## SLC2A11, Solute carrier family 2, facilitated glucose transporter member 11, Homo sapiens [Q9BYW1]

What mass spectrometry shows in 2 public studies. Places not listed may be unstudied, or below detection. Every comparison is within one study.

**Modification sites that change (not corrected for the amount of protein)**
* S487 phosphorylation (Q9BYW1): 10% serum (10 min) vs untreated, in human ML-1 cells: 4.8x lower (n=4)
* S487 phosphorylation (Q9BYW1): DYRK1A(WT)-SFB overexpression vs parental, in human RPE-1 retinal pigment epithelial cells: 1.8x higher (n=4)
* S487 phosphorylation (Q9BYW1): kinase-dead DYRK1A(K188R)-SFB vs wild-type DYRK1A-SFB overexpression, in human RPE-1 retinal pigment epithelial cells: 2.3x lower (n=4)